== Asn-Ile-Lys ==

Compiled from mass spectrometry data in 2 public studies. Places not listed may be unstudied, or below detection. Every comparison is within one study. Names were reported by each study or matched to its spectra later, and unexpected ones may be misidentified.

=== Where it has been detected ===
  cecal contents (Mus musculus) — 1 study
  cecal contents (Mus musculus with Eggerthella lenta) — 1 study
  large intestine contents (Mus musculus) — 1 study
  large intestine contents (Mus musculus with Eggerthella lenta) — 1 study
  small intestine contents (Mus musculus) — 1 study
  small intestine contents (Mus musculus with Eggerthella lenta) — 1 study
  small intestine lumen (microbial community with Homo sapiens) — 1 study
  stool (microbial community with Homo sapiens) — 1 study